# Motile vesicles versus small extracellular vesicles from human MDA-MB-231 breast cancer cells (1 to 298 of 4179)

This compares motile vesicles (MoVes) with small, exosome-sized extracellular vesicles, both released by MDA-MB-231 human triple-negative breast cancer cells. MoVes are large 2–5 μm vesicles shed from the trailing edge of migrating cells and are reported to carry mitochondria and genomic DNA. Small vesicles arise mostly from endosomes or small membrane buds.

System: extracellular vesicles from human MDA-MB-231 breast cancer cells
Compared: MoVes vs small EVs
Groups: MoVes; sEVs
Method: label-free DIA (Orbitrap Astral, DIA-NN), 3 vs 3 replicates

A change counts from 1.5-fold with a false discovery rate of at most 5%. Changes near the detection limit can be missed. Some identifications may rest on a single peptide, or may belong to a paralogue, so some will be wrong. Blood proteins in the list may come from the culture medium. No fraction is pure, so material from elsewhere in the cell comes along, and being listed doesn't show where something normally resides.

Of 6321 proteins compared, 2190 were higher and 1989 lower in “MoVes” than in “sEVs”.

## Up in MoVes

| symbol | accession | protein | fold change | same direction in |
| --- | --- | --- | --- | --- |
| NDUFB7 | P17568 | NADH dehydrogenase [ubiquinone] 1 beta subcomplex subunit 7 | 880× | 3/3 |
| NDUFB1 | O75438 | NADH dehydrogenase [ubiquinone] 1 beta subcomplex subunit 1 | 580× | 3/3 |
| VDAC2 | P45880 | Non-selective voltage-gated ion channel VDAC2 | 480× | 3/3 |
| CYC1 | P08574 | Cytochrome c1, heme protein, mitochondrial | 470× | 3/3 |
| VDAC1 | P21796 | Non-selective voltage-gated ion channel VDAC1 | 450× | 3/3 |
| ATP5F1D | P30049 | ATP synthase F(1) complex subunit delta, mitochondrial | 430× | 3/3 |
| TIMM22 | Q9Y584 | Mitochondrial import inner membrane translocase subunit Tim22 | 430× | 3/3 |
| TOMM40 | O96008 | Mitochondrial import receptor subunit TOM40 homolog | 410× | 3/3 |
| UQCRB | P14927 | Cytochrome b-c1 complex subunit 7 | 390× | 3/3 |
| MGST3 | O14880 | Glutathione S-transferase 3, mitochondrial | 390× | 3/3 |
| STOML2 | Q9UJZ1 | Stomatin-like protein 2, mitochondrial | 380× | 3/3 |
| VDAC3 | Q9Y277 | Non-selective voltage-gated ion channel VDAC3 | 360× | 3/3 |
| COX4I1 | P13073 | Cytochrome c oxidase subunit 4 isoform 1, mitochondrial | 330× | 3/3 |
| MT-CO2 | P00403 | Cytochrome c oxidase subunit 2 | 330× | 3/3 |
| TMEM126A | Q9H061 | Transmembrane protein 126A | 330× | 3/3 |
| IMMT | Q16891 | MICOS complex subunit MIC60 | 320× | 3/3 |
| FAM210A | Q96ND0 | Protein FAM210A | 310× | 3/3 |
| MTCH2 | Q9Y6C9 | Mitochondrial carrier homolog 2 | 310× | 3/3 |
| TMEM160 | Q9NX00 | Transmembrane protein 160 | 310× | 3/3 |
| SLC25A5 | P05141 | ADP/ATP translocase 2 | 300× | 3/3 |
| SLC25A24 | Q6NUK1 | Mitochondrial adenyl nucleotide antiporter SLC25A24 | 300× | 3/3 |
| ATP5PB | P24539 | ATP synthase peripheral stalk subunit b, mitochondrial | 300× | 3/3 |
| MTCH1 | Q9NZJ7 | Mitochondrial carrier homolog 1 | 290× | 3/3 |
| ATP5PD | O75947 | ATP synthase peripheral stalk subunit d, mitochondrial | 280× | 3/3 |
| SLC25A3 | Q00325 | Solute carrier family 25 member 3 | 280× | 3/3 |
| UQCR10 | Q9UDW1 | Cytochrome b-c1 complex subunit 9 | 270× | 3/3 |
| MT-CYB | P00156 | Cytochrome b | 270× | 3/3 |
| ATAD3A | Q9NVI7 | ATPase family AAA domain-containing protein 3A | 260× | 3/3 |
| MICOS13 | Q5XKP0 | MICOS complex subunit MIC13 | 260× | 3/3 |
| COX5B | P10606 | Cytochrome c oxidase subunit 5B, mitochondrial | 260× | 3/3 |
| PHB1 | P35232 | Prohibitin 1 | 260× | 3/3 |
| GPD2 | P43304 | Glycerol-3-phosphate dehydrogenase, mitochondrial | 250× | 3/3 |
| COX7C | P15954 | Cytochrome c oxidase subunit 7C, mitochondrial | 250× | 3/3 |
| COA3 | Q9Y2R0 | Cytochrome c oxidase assembly factor 3 homolog, mitochondrial | 250× | 3/3 |
| HSPD1 | P10809 | 60 kDa heat shock protein, mitochondrial | 250× | 3/3 |
| PHB2 | Q99623 | Prohibitin-2 | 250× | 3/3 |
| TMEM65 | Q6PI78 | Transmembrane protein 65 | 250× | 3/3 |
| GHITM | Q9H3K2 | Growth hormone-inducible transmembrane protein | 240× | 3/3 |
| NDUFB8 | O95169 | NADH dehydrogenase [ubiquinone] 1 beta subcomplex subunit 8, mitochondrial | 230× | 3/3 |
| GOT2 | P00505 | Aspartate aminotransferase, mitochondrial | 230× | 3/3 |
| NDUFA5 | Q16718 | NADH dehydrogenase [ubiquinone] 1 alpha subcomplex subunit 5 | 220× | 3/3 |
| COX6C | P09669 | Cytochrome c oxidase subunit 6C | 220× | 3/3 |
| ABCB7 | O75027 | Iron-sulfur clusters transporter ABCB7, mitochondrial | 210× | 3/3 |
| SLC25A1 | P53007 | Tricarboxylate transport protein, mitochondrial | 210× | 3/3 |
| CCDC90B | Q9GZT6 | Coiled-coil domain-containing protein 90B, mitochondrial | 210× | 3/3 |
| HIGD1A | Q9Y241 | HIG1 domain family member 1A, mitochondrial | 210× | 3/3 |
| SLC25A33 | Q9BSK2 | Solute carrier family 25 member 33 | 210× | 3/3 |
| NDUFB4 | O95168 | NADH dehydrogenase [ubiquinone] 1 beta subcomplex subunit 4 | 210× | 3/3 |
| SLC25A4 | P12235 | ADP/ATP translocase 1 | 210× | 3/3 |
| UQCRC2 | P22695 | Cytochrome b-c1 complex subunit 2, mitochondrial | 200× | 3/3 |
| SLC25A6 | P12236 | ADP/ATP translocase 3 | 200× | 3/3 |
| BCS1L | Q9Y276 | Mitochondrial chaperone BCS1 | 200× | 3/3 |
| NDUFA13 | Q9P0J0 | NADH dehydrogenase [ubiquinone] 1 alpha subcomplex subunit 13 | 190× | 3/3 |
| SLC25A22 | Q9H936 | Mitochondrial glutamate carrier 1 | 190× | 3/3 |
| MRPL49 | Q13405 | Large ribosomal subunit protein mL49 | 190× | 3/3 |
| ATP5F1C | P36542 | ATP synthase F(1) complex subunit gamma, mitochondrial | 190× | 3/3 |
| ATP5MK | Q96IX5 | ATP synthase F(0) complex subunit k, mitochondrial | 180× | 3/3 |
| SLC25A10 | Q9UBX3 | Mitochondrial dicarboxylate carrier | 180× | 3/3 |
| UQCRQ | O14949 | Cytochrome b-c1 complex subunit 8 | 180× | 3/3 |
| UQCRC1 | P31930 | Cytochrome b-c1 complex subunit 1, mitochondrial | 180× | 3/3 |
| AGK | Q53H12 | Acylglycerol kinase, mitochondrial | 170× | 3/3 |
| NDUFB10 | O96000 | NADH dehydrogenase [ubiquinone] 1 beta subcomplex subunit 10 | 170× | 3/3 |
| SLC25A13 | Q9UJS0 | Electrogenic aspartate/glutamate antiporter SLC25A13, mitochondrial | 170× | 3/3 |
| NDUFB3 | O43676 | NADH dehydrogenase [ubiquinone] 1 beta subcomplex subunit 3 | 170× | 3/3 |
| NFU1 | Q9UMS0 | NFU1 iron-sulfur cluster scaffold homolog, mitochondrial | 170× | 3/3 |
| SURF1 | Q15526 | Surfeit locus protein 1 | 170× | 3/3 |
| SOD2 | P04179 | Superoxide dismutase [Mn], mitochondrial | 160× | 3/3 |
| SFXN1 | Q9H9B4 | Sideroflexin-1 | 160× | 3/3 |
| PTCD3 | Q96EY7 | Small ribosomal subunit protein mS39 | 160× | 3/3 |
| LETM1 | O95202 | Mitochondrial proton/calcium exchanger protein | 150× | 3/3 |
| DNAJC19 | Q96DA6 | Mitochondrial import inner membrane translocase subunit TIM14 | 150× | 3/3 |
| DHODH | Q02127 | Dihydroorotate dehydrogenase (quinone), mitochondrial | 140× | 3/3 |
| UQCRFS1 | P47985 | Cytochrome b-c1 complex subunit Rieske, mitochondrial | 140× | 3/3 |
| OCIAD2 | Q56VL3 | OCIA domain-containing protein 2 | 140× | 3/3 |

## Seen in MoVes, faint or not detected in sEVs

| gene | accession | name | replicates detected |
| --- | --- | --- | --- |
| MORN1 | Q5T089 | MORN repeat-containing protein 1 | 3/3 |
| TIMM23 | O14925 | Mitochondrial import inner membrane translocase subunit Tim23 | 3/3 |
| COX20 | Q5RI15 | Cytochrome c oxidase assembly protein COX20, mitochondrial | 3/3 |
| UQCRH | P07919 | Cytochrome b-c1 complex subunit 6, mitochondrial | 3/3 |
| MT-ND6 | P03923 | NADH-ubiquinone oxidoreductase chain 6 | 3/3 |
| MCUB | Q9NWR8 | Calcium uniporter regulatory subunit MCUb, mitochondrial | 3/3 |
| SDHC | Q99643 | Succinate dehydrogenase cytochrome b560 subunit, mitochondrial | 3/3 |
| NDUFA8 | P51970 | NADH dehydrogenase [ubiquinone] 1 alpha subcomplex subunit 8 | 3/3 |
| TIMM10B | Q9Y5J6 | Mitochondrial import inner membrane translocase subunit Tim10 B | 3/3 |
| MT-ND4 | P03905 | NADH-ubiquinone oxidoreductase chain 4 | 3/3 |
| APOOL | Q6UXV4 | MICOS complex subunit MIC27 | 3/3 |
| GCSH | P23434 | Glycine cleavage system H protein, mitochondrial | 3/3 |
| MT-ND2 | P03891 | NADH-ubiquinone oxidoreductase chain 2 | 3/3 |
| MT-CO1 | P00395 | Cytochrome c oxidase subunit 1 | 3/3 |
| MT-ND5 | P03915 | NADH-ubiquinone oxidoreductase chain 5 | 3/3 |
| ATP5MJ | P56378 | ATP synthase F(0) complex subunit j, mitochondrial | 3/3 |
| CCDC51 | Q96ER9 | Mitochondrial potassium channel | 3/3 |
| FXN | Q16595 | Frataxin, mitochondrial | 3/3 |
| DMAC2 | Q9NW81 | Distal membrane-arm assembly complex protein 2 | 3/3 |
| TMEM147 | Q9BVK8 | BOS complex subunit TMEM147 | 3/3 |
| SLC6A11 | P48066 | Sodium- and chloride-dependent GABA transporter 3 | 3/3 |
| MRPL52 | Q86TS9 | Large ribosomal subunit protein mL52 | 3/3 |
| PARL | Q9H300 | Presenilin-associated rhomboid-like protein, mitochondrial | 3/3 |
| NDUFAB1 | O14561 | Acyl carrier protein, mitochondrial | 3/3 |
| TMEM223 | A0PJW6 | Transmembrane protein 223 | 3/3 |
| SLC25A25 | Q6KCM7 | Mitochondrial adenyl nucleotide antiporter SLC25A25 | 3/3 |
| PXMP2 | Q9NR77 | Peroxisomal membrane protein 2 | 3/3 |
| PLGRKT | Q9HBL7 | Plasminogen receptor (KT) | 3/3 |
| MT-ND3 | P03897 | NADH-ubiquinone oxidoreductase chain 3 | 3/3 |
| CHRDL2 | Q6WN34 | Chordin-like protein 2 | 3/3 |
| MUL1 | Q969V5 | Mitochondrial ubiquitin ligase activator of NFKB 1 | 3/3 |
| NDUFS5 | O43920 | NADH dehydrogenase [ubiquinone] iron-sulfur protein 5 | 3/3 |
| COX14 | Q96I36 | Cytochrome c oxidase assembly protein COX14 | 3/3 |
| SMIM20 | Q8N5G0 | Small integral membrane protein 20 | 3/3 |
| MRPS24 | Q96EL2 | Small ribosomal subunit protein uS3m | 3/3 |
| KIRREL3 | Q8IZU9 | Kin of IRRE-like protein 3 | 3/3 |
| TMEM177 | Q53S58 | Transmembrane protein 177 | 3/3 |
| TIMM17A | Q99595 | Mitochondrial import inner membrane translocase subunit Tim17-A | 3/3 |
| TIMMDC1 | Q9NPL8 | Complex I assembly factor TIMMDC1, mitochondrial | 3/3 |
| ATP5IF1 | Q9UII2 | ATPase inhibitor, mitochondrial | 3/3 |
| SMDT1 | Q9H4I9 | Essential MCU regulator, mitochondrial | 3/3 |
| SPTBN4 | Q9H254 | Spectrin beta chain, non-erythrocytic 4 | 3/3 |
| EXOG | Q9Y2C4 | Nuclease EXOG, mitochondrial | 3/3 |
| EMC10 | Q5UCC4 | ER membrane protein complex subunit 10 | 3/3 |
| ACADL | P28330 | Long-chain specific acyl-CoA dehydrogenase, mitochondrial | 3/3 |
| UQCC5 | Q8WVI0 | Ubiquinol-cytochrome c reductase complex assembly factor 5 | 3/3 |
| CHCHD1 | Q96BP2 | Small ribosomal subunit protein mS37 | 3/3 |
| PISD | Q9UG56 | Phosphatidylserine decarboxylase proenzyme, mitochondrial | 3/3 |
| CDX1 | P47902 | Homeobox protein CDX-1 | 3/3 |
| TMEM164 | Q5U3C3 | Transmembrane protein 164 | 3/3 |
| CCDC170 | Q8IYT3 | Coiled-coil domain-containing protein 170 | 3/3 |
| COX18 | Q8N8Q8 | Cytochrome c oxidase assembly protein COX18, mitochondrial | 3/3 |
| SDHAF2 | Q9NX18 | Succinate dehydrogenase assembly factor 2, mitochondrial | 3/3 |
| COX16 | Q9P0S2 | Cytochrome c oxidase assembly protein COX16 homolog, mitochondrial | 3/3 |
| MRPL57 | Q9BQC6 | Large ribosomal subunit protein mL63 | 3/3 |
| CHCHD4 | Q8N4Q1 | Mitochondrial intermembrane space import and assembly protein 40 | 3/3 |
| MT-CO3 | P00414 | Cytochrome c oxidase subunit 3 | 3/3 |
| SLC25A37 | Q9NYZ2 | Mitoferrin-1 | 3/3 |
| SLC25A36 | Q96CQ1 | Solute carrier family 25 member 36 | 3/3 |
| SLC25A15 | Q9Y619 | Mitochondrial ornithine transporter 1 | 3/3 |
| SLCO2A1 | Q92959 | Solute carrier organic anion transporter family member 2A1 | 3/3 |
| PIGN | O95427 | GPI ethanolamine phosphate transferase 1 | 3/3 |
| MRPS21 | P82921 | Small ribosomal subunit protein bS21m | 3/3 |
| MIEF1 | L0R8F8 | Mitochondrial ribosome and complex I assembly factor AltMIEF1 | 3/3 |
| ECHDC2 | Q86YB7 | Enoyl-CoA hydratase domain-containing protein 2, mitochondrial | 3/3 |
| FAM210B | Q96KR6 | Protein FAM210B, mitochondrial | 3/3 |
| PCCB | P05166 | Propionyl-CoA carboxylase beta chain, mitochondrial | 3/3 |
| COX11 | Q9Y6N1 | Cytochrome c oxidase assembly protein COX11, mitochondrial | 3/3 |
| POMT2 | Q9UKY4 | Protein O-mannosyl-transferase 2 | 3/3 |
| PYROXD2 | Q8N2H3 | Pyridine nucleotide-disulfide oxidoreductase domain-containing protein 2 | 3/3 |
| MRPL34 | Q9BQ48 | Large ribosomal subunit protein bL34m | 3/3 |
| MRPL18 | Q9H0U6 | Large ribosomal subunit protein uL18m | 3/3 |
| DNAJC30 | Q96LL9 | DnaJ homolog subfamily C member 30, mitochondrial | 3/3 |
| TMEM186 | Q96B77 | Transmembrane protein 186 | 3/3 |
| SDF2L1 | Q9HCN8 | Stromal cell-derived factor 2-like protein 1 | 3/3 |

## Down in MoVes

| symbol | accession | protein | fold change | same direction in |
| --- | --- | --- | --- | --- |
| H1-4 | P10412 | Histone H1.4 | 180× | 3/3 |
| H1-2 | P16403 | Histone H1.2 | 96× | 2/2 |
| HMGA1 | P17096 | High mobility group protein HMG-I/HMG-Y | 85× | 3/3 |
| MDK | P21741 | Midkine | 61× | 2/2 |
| CEMIP | Q8WUJ3 | Cell migration-inducing and hyaluronan-binding protein | 59× | 3/3 |
| LGALS3BP | Q08380 | Galectin-3-binding protein | 57× | 3/3 |
| IGSF8 | Q969P0 | Immunoglobulin superfamily member 8 | 56× | 3/3 |
| HSPG2 | P98160 | Basement membrane-specific heparan sulfate proteoglycan core protein | 41× | 3/3 |
| FN1 | P02751 | Fibronectin | 39× | 3/3 |
| SRGN | P10124 | Serglycin | 38× | 3/3 |
| ARRDC1 | Q8N5I2 | Arrestin domain-containing protein 1 | 38× | 3/3 |
| TOP1 | P11387 | DNA topoisomerase 1 | 37× | 3/3 |
| H2AC11 | P0C0S8 | Histone H2A type 1 | 35× | 3/3 |
| COL18A1 | P39060 | Collagen alpha-1(XVIII) chain | 35× | 3/3 |
| PRSS23 | O95084 | Serine protease 23 | 34× | 3/3 |
| MACROH2A2 | Q9P0M6 | Core histone macro-H2A.2 | 34× | 3/3 |
| SDCBP2 | Q9H190 | Syntenin-2 | 31× | 3/3 |
| MACROH2A1 | O75367 | Core histone macro-H2A.1 | 30× | 3/3 |
| TINAGL1 | Q9GZM7 | Tubulointerstitial nephritis antigen-like | 26× | 3/3 |
| CPNE8 | Q86YQ8 | Copine-8 | 26× | 3/3 |
| COL5A1 | P20908 | Collagen alpha-1(V) chain | 24× | 3/3 |
| H2BC3 | P33778 | Histone H2B type 1-B | 23× | 3/3 |
| H3-7 | Q5TEC6 | Histone H3-7 | 23× | 3/3 |
| HDGFL3 | Q9Y3E1 | Hepatoma-derived growth factor-related protein 3 | 23× | 2/2 |
| H2BC15 | Q99877 | Histone H2B type 1-N | 23× | 3/3 |
| SRSF1 | Q07955 | Serine/arginine-rich splicing factor 1 | 22× | 3/3 |
| AGRN | O00468 | Agrin | 22× | 3/3 |
| NOG | Q13253 | Noggin | 21× | 3/3 |
| H1-10 | Q92522 | Histone H1.10 | 21× | 2/2 |
| MATN2 | O00339 | Matrilin-2 | 21× | 3/3 |
| DMBT1 | Q9UGM3 | Scavenger receptor cysteine-rich domain-containing protein DMBT1 | 19× | 3/3 |
| H1-0 | P07305 | Histone H1.0 | 19× | 2/2 |
| OGN | P20774 | Mimecan | 19× | 2/2 |
| HP1BP3 | Q5SSJ5 | Heterochromatin protein 1-binding protein 3 | 19× | 3/3 |
| SERPINF1 | P36955 | Pigment epithelium-derived factor | 19× | 3/3 |
| H2AZ1 | P0C0S5 | Histone H2A.Z | 18× | 3/3 |
| PAF1 | Q8N7H5 | RNA polymerase II-associated factor 1 homolog | 18× | 2/2 |
| SRPX2 | O60687 | Sushi repeat-containing protein SRPX2 | 18× | 2/2 |
| SRSF2 | Q01130 | Serine/arginine-rich splicing factor 2 | 17× | 3/3 |
| TMEM123 | Q8N131 | Porimin | 17× | 3/3 |
| SDCBP | O00560 | Syntenin-1 | 17× | 3/3 |
| GTF2F1 | P35269 | General transcription factor IIF subunit 1 | 17× | 3/3 |
| LUM | P51884 | Lumican | 17× | 3/3 |
| GPC1 | P35052 | Glypican-1 | 16× | 3/3 |
| THBS4 | P35443 | Thrombospondin-4 | 16× | 3/3 |
| PGLYRP2 | Q96PD5 | N-acetylmuramoyl-L-alanine amidase | 16× | 2/2 |
| LEO1 | Q8WVC0 | RNA polymerase-associated protein LEO1 | 14× | 2/2 |
| SDC4 | P31431 | Syndecan-4 | 14× | 3/3 |
| HAPLN1 | P10915 | Hyaluronan and proteoglycan link protein 1 | 14× | 2/2 |
| MVB12A | Q96EY5 | Multivesicular body subunit 12A | 14× | 3/3 |
| VPS37B | Q9H9H4 | Vacuolar protein sorting-associated protein 37B | 14× | 3/3 |
| H4C1 | P62805 | Histone H4 | 14× | 3/3 |
| CPNE2 | Q96FN4 | Copine-2 | 14× | 3/3 |
| SCAMP3 | O14828 | Secretory carrier-associated membrane protein 3 | 14× | 3/3 |
| PRPF4 | O43172 | U4/U6 small nuclear ribonucleoprotein Prp4 | 14× | 3/3 |
| SRSF6 | Q13247 | Serine/arginine-rich splicing factor 6 | 14× | 3/3 |
| HMGB2 | P26583 | High mobility group protein B2 | 14× | 3/3 |
| SRSF5 | Q13243 | Serine/arginine-rich splicing factor 5 | 13× | 3/3 |
| POP1 | Q99575 | Ribonucleases P/MRP protein subunit POP1 | 13× | 2/2 |
| VPS37C | A5D8V6 | Vacuolar protein sorting-associated protein 37C | 13× | 3/3 |
| AOC3 | Q16853 | Amine oxidase [copper-containing] 3 | 13× | 3/3 |
| CDCA3 | Q99618 | Cell division cycle-associated protein 3 | 13× | 2/2 |
| NFKBIB | Q15653 | NF-kappa-B inhibitor beta | 13× | 3/3 |
| RGN | Q15493 | Regucalcin | 12× | 2/2 |
| PDGFRL | Q15198 | Platelet-derived growth factor receptor-like protein | 12× | 2/2 |
| FMOD | Q06828 | Fibromodulin | 12× | 2/2 |
| GSTA5 | Q7RTV2 | Glutathione S-transferase A5 | 12× | 3/3 |
| HS3ST1 | O14792 | Heparan sulfate glucosamine 3-O-sulfotransferase 1 | 12× | 2/2 |
| SRSF7 | Q16629 | Serine/arginine-rich splicing factor 7 | 12× | 3/3 |
| CLU | P10909 | Clusterin | 12× | 3/3 |
| TMEM51 | Q9NW97 | Transmembrane protein 51 | 12× | 3/3 |
| HMGB1 | P09429 | High mobility group protein B1 | 11× | 3/3 |
| PLAAT2 | Q9NWW9 | Phospholipase A and acyltransferase 2 | 11× | 2/2 |
| CLDN4 | O14493 | Claudin-4 | 11× | 3/3 |

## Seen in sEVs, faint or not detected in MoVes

| symbol | accession | description | replicates detected |
| --- | --- | --- | --- |
| ACAN | P16112 | Aggrecan core protein | 3/3 |
| H2BC12 | O60814 | Histone H2B type 1-K | 3/3 |
| FBLN7 | Q53RD9 | Fibulin-7 | 3/3 |
| DERPC | P0CG12 | Decreased expression in renal and prostate cancer protein | 3/3 |
| SREK1 | Q8WXA9 | Splicing regulatory glutamine/lysine-rich protein 1 | 3/3 |
| IL4I1 | Q96RQ9 | L-amino-acid oxidase | 3/3 |
| POP7 | O75817 | Ribonuclease P protein subunit p20 | 3/3 |
| DNTTIP2 | Q5QJE6 | Deoxynucleotidyltransferase terminal-interacting protein 2 | 3/3 |
| MAVS | Q7Z434 | Mitochondrial antiviral-signaling protein | 3/3 |
| NUP153 | P49790 | Nuclear pore complex protein Nup153 | 3/3 |
| ADAMTS13 | Q76LX8 | A disintegrin and metalloproteinase with thrombospondin motifs 13 | 3/3 |
| OIT3 | Q8WWZ8 | Oncoprotein-induced transcript 3 protein | 3/3 |
| IGFALS | P35858 | Insulin-like growth factor-binding protein complex acid labile subunit | 3/3 |
| TNFRSF1B | P20333 | Tumor necrosis factor receptor superfamily member 1B | 3/3 |
| VOPP1 | Q96AW1 | WW domain binding protein VOPP1 | 3/3 |
| RHAG | Q02094 | Ammonium transporter Rh type A | 3/3 |
| SPP1 | P10451 | Osteopontin | 3/3 |
| POLD3 | Q15054 | DNA polymerase delta subunit 3 | 3/3 |
| SRSF4 | Q08170 | Serine/arginine-rich splicing factor 4 | 3/3 |
| SEC16B | Q96JE7 | Protein transport protein Sec16B | 3/3 |
| DHX33 | Q9H6R0 | ATP-dependent RNA helicase DHX33 | 3/3 |
| CA3 | P07451 | Carbonic anhydrase 3 | 3/3 |
| SLC4A1 | P02730 | Band 3 anion transport protein | 3/3 |
| GOLGA7B | Q2TAP0 | Golgin subfamily A member 7B | 3/3 |
| MED10 | Q9BTT4 | Mediator of RNA polymerase II transcription subunit 10 | 3/3 |
| ALPL | P05186 | Alkaline phosphatase, tissue-nonspecific isozyme | 3/3 |
| C1orf159 | Q96HA4 | Uncharacterized protein C1orf159 | 3/3 |
| GTF2H1 | P32780 | General transcription factor IIH subunit 1 | 3/3 |
| TRIR | Q9BQ61 | Telomerase RNA component interacting RNase | 3/3 |
| MAK16 | Q9BXY0 | Protein MAK16 homolog | 3/3 |
| TBC1D22B | Q9NU19 | TBC1 domain family member 22B | 3/3 |
| TPX2 | Q9ULW0 | Targeting protein for Xklp2 | 3/3 |
| RBM15 | Q96T37 | RNA-binding protein 15 | 3/3 |
| MMP11 | P24347 | Stromelysin-3 | 3/3 |
| TIE1 | P35590 | Tyrosine-protein kinase receptor Tie-1 | 3/3 |
| MASP2 | O00187 | Mannan-binding lectin serine protease 2 | 3/3 |
| H2AX | P16104 | Histone H2AX | 3/3 |
| SMAP | O00193 | Small acidic protein | 3/3 |
| ASPN | Q9BXN1 | Asporin | 3/3 |
| MUC5AC | P98088 | Mucin-5AC | 3/3 |
| CBX5 | P45973 | Chromobox protein homolog 5 | 3/3 |
| ZNF326 | Q5BKZ1 | DBIRD complex subunit ZNF326 | 3/3 |
| DMAP1 | Q9NPF5 | DNA methyltransferase 1-associated protein 1 | 3/3 |
| SARNP | P82979 | SAP domain-containing ribonucleoprotein | 3/3 |
| COL11A1 | P12107 | Collagen alpha-1(XI) chain | 3/3 |
| SHBG | P04278 | Sex hormone-binding globulin | 3/3 |
| SLTM | Q9NWH9 | SAFB-like transcription modulator | 3/3 |
| CDH13 | P55290 | Cadherin-13 | 3/3 |
| C11orf24 | Q96F05 | Uncharacterized protein C11orf24 | 3/3 |
| DUS3L | Q96G46 | tRNA-dihydrouridine(47) synthase [NAD(P)(+)]-like | 3/3 |
| TRMT61A | Q96FX7 | tRNA (adenine(58)-N(1))-methyltransferase catalytic subunit TRMT61A | 3/3 |
| USP48 | Q86UV5 | Ubiquitin carboxyl-terminal hydrolase 48 | 3/3 |
| CSPG5 | O95196 | Chondroitin sulfate proteoglycan 5 | 3/3 |
| LCMT2 | O60294 | tRNA wybutosine-synthesizing protein 4 | 3/3 |
| PMM1 | Q92871 | Phosphomannomutase 1 | 3/3 |
| AMMECR1 | Q9Y4X0 | Nuclear protein AMMECR1 | 3/3 |
| LENG8 | Q96PV6 | Leukocyte receptor cluster member 8 | 3/3 |
| TDP1 | Q9NUW8 | Tyrosyl-DNA phosphodiesterase 1 | 3/3 |
| HPCAL4 | Q9UM19 | Hippocalcin-like protein 4 | 3/3 |
| ORC2 | Q13416 | Origin recognition complex subunit 2 | 3/3 |
| PPL | O60437 | Periplakin | 3/3 |
| CXXC1 | Q9P0U4 | CXXC-type zinc finger protein 1 | 3/3 |
| LAMA2 | P24043 | Laminin subunit alpha-2 | 3/3 |
| CNTN1 | Q12860 | Contactin-1 | 3/3 |
| ZNF687 | Q8N1G0 | Zinc finger protein 687 | 3/3 |
| BRD7 | Q9NPI1 | Bromodomain-containing protein 7 | 3/3 |
| BRD2 | P25440 | Bromodomain-containing protein 2 | 3/3 |
| SCARF2 | Q96GP6 | Scavenger receptor class F member 2 | 3/3 |
| SAP130 | Q9H0E3 | Histone deacetylase complex subunit SAP130 | 3/3 |
| YEATS2 | Q9ULM3 | YEATS domain-containing protein 2 | 3/3 |
| INPP5B | P32019 | Type II inositol 1,4,5-trisphosphate 5-phosphatase | 3/3 |
| MYCT1 | Q8N699 | Myc target protein 1 | 3/3 |
| RPL36AL | Q969Q0 | Ribosomal protein eL42-like | 3/3 |
| SMIM29 | Q86T20 | Small integral membrane protein 29 | 3/3 |
| ARID2 | Q68CP9 | AT-rich interactive domain-containing protein 2 | 3/3 |

Mitochondrial proteins make up nearly all of the strongest increases, including respiratory-chain and ATP synthase subunits, VDAC channels, inner-membrane carriers and import machinery. Some, such as the mitochondrially encoded MT-ND2, MT-ND4 and MT-ND6, were not detected in small vesicles. Histones, HMGA1, matrix components (fibronectin, perlecan, agrin, collagens) and the small-vesicle protein ARRDC1 are instead higher in small vesicles. Other large vesicle types from the same cells share much of this pattern, so it largely reflects vesicle size and organelle content rather than something unique to MoVes.